**TG O-18:1_16:0_18:2**

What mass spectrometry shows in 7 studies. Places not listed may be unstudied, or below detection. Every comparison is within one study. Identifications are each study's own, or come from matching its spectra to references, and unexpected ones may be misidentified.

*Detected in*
whole body (Haemonchus contortus)  1 study
MIA PaCa-2 cells (Homo sapiens)  1 study
brown adipose tissue (Mus musculus)  1 study
kidney (Mus musculus)  1 study
skeletal muscle (Mus musculus)  1 study
liver (Mus musculus)  1 study
liver tumor (Mus musculus)  1 study
pancreatic tumor cancer cells (Mus musculus)  1 study

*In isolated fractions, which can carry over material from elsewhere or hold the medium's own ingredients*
heart, mitochondria (Mus musculus)  1 study
skeletal muscle, mitochondria (Mus musculus)  1 study

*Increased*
brown adipose tissue of 8-10 week old male C57BL/6J mice; Fads2 knockout vs wild type: 1.6x (n=3)